**sdk1a (Protein sidekick-1 isoform X2) in Danio rerio**

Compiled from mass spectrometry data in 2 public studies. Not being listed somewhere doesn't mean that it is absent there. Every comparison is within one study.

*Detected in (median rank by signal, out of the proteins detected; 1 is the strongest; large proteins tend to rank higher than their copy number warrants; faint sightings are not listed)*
- PAC2 cells; no. 2500 of 6400 (1 study)
- ventricle; no. 3400 of 5000 (1 study)

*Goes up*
- day 28 (late stationary phase) vs day 4 (early exponential phase) [zebrafish PAC2 embryonic cell line cultured cells]: 2.3× (n=3)
- day 18 (early stationary phase) vs day 7 (mid-exponential phase) [zebrafish PAC2 embryonic cell line cultured cells]: 2× (n=3)